Title: ATP-citrate synthase (ACLY), Equus caballus

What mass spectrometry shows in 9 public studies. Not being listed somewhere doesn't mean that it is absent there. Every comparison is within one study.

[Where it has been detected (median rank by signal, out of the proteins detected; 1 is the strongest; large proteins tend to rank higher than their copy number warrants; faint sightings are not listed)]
- myofibroblasts: no. 100 of 3200 (1 study)
- endometrium: no. 390 of 2000 (1 study)
- articular cartilage: no. 550 of 3000 (1 study)
- uterine fluid: no. 200 of 360 (1 study)
- synovial fluid: no. 360 of 670 (1 study)
- right atrium: no. 990 of 3900 (2 studies, 870 to 1100)
- yolk sac fluid: no. 410 of 660 (1 study)
- left atrium: no. 980 of 3100 (3 studies, 930 to 1300)
- right ventricle: no. 1400 of 4600 (1 study)
- left ventricle: no. 1300 of 3600 (2 studies, 1100 to 1500)
- deep digital flexor tendon: no. 1600 of 3900 (1 study)
- superficial digital flexor tendon: no. 1900 of 4600 (1 study)
- common digital extensor tendon: no. 1900 of 3800 (1 study)